# TG 16:1_14:0_14:0

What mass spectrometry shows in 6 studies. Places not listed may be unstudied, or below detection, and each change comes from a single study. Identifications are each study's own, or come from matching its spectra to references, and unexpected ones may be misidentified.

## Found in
* left ventricle (Homo sapiens)  2 studies
* MIA PaCa-2 cells (Homo sapiens)  1 study
* adipocyte spheroids (Homo sapiens)  1 study
* liver (Mus musculus)  1 study

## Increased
* hepatocyte-specific Fitm2 knockout vs floxed control [liver of chow-fed mice]: 2.9x (n=5)
* 3 days after induction of differentiation vs preadipocytes [primary human subcutaneous white preadipocytes expanded in culture and differentiated into adipocytes]: 3.6x (n=3)